== Chlorocebus sabaeus HDAC2 – Histone deacetylase 2 ==

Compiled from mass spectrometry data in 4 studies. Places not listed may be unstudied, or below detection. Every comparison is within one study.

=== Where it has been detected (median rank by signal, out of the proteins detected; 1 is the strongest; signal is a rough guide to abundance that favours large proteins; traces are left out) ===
COS-7 cells — #380 of 7900 (1 study)
Vero E6 cells — #1500 of 5100 (2 studies, 770 to 2300)
Vero E6 cells (Chlorocebus sabaeus with Severe acute respiratory syndrome coronavirus 2) — #1700 of 4400 (3 studies, 490 to 2500)